== PRPF39 (Pre-mRNA processing factor 39), Sus scrofa ==

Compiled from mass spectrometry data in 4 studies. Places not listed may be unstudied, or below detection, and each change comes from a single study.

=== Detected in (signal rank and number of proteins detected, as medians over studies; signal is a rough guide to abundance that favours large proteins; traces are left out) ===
- granulosa cells  no. 1900 of 4300 (1 study)
- pancreatic ductal organoids  no. 4600 of 8300 (1 study)
- pancreas  no. 4200 of 6500 (2 studies)